Liver metabolite changes in mice after repeated 5% carbon tetrachloride injections

This comparison sets mice injected intraperitoneally with 5% carbon tetrachloride (CCl4) in olive oil three times a week against olive-oil-injected controls. CCl4 is metabolised by hepatic cytochrome P450 2E1 into a reactive radical, and repeated exposure produces chronic liver injury with fibrosis. Livers were taken 24 h after the final injection and analysed by targeted negative-mode LC-MS/MS.

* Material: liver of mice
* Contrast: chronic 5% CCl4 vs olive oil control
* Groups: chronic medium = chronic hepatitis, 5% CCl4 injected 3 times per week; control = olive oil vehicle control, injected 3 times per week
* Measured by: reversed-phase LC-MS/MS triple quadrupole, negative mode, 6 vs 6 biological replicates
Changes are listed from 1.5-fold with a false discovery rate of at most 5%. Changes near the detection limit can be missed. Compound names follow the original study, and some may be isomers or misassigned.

Of 27 compounds tested, 7 were higher and 4 lower in “chronic medium” than in “control”.

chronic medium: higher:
* Citraconic acid: 13×, 6/6 agree
* Malic acid: 2.5×, 6/6 agree
* Glucose 6-phosphate: 2.1×, 6/6 agree
* Isocitric acid: 2×, 6/6 agree
* Glutaric acid: 1.7×, 6/6 agree
* Citric acid: 1.7×, 6/6 agree
* Allantoin: 1.6×, 6/6 agree

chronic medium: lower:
* Taurochenodeoxycholic acid: 3.1×, 6/6 agree
* Taurodeoxycholic acid: 3.1×, 6/6 agree
* Tauroursodeoxycholic acid: 3×, 6/6 agree
* Azelaic acid: 1.8×, 6/6 agree

Citrate, isocitrate and malate all rise, pointing to accumulation of TCA-cycle intermediates. Three taurine-conjugated bile acids drop about threefold. Allantoin also increases; in mice it is the product of uric acid breakdown by uricase, which links it to purine catabolism.